## Uncharacterized protein (FTN_1199), Francisella tularensis

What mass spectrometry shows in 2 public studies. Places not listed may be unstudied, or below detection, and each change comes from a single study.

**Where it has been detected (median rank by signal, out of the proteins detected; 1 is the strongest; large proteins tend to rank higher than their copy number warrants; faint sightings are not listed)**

- cultured cells  #340 of 1300 (1 study)

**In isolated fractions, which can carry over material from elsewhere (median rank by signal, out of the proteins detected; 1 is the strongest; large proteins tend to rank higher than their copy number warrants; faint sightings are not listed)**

- cultured cells, membranes  #180 of 1100 (1 study)

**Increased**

- lpxD1 null mutant vs wild type, both at 25 °C, in membrane-enriched fraction of Francisella tularensis subsp. novicida U112 cultures: 1.6-fold (n=3)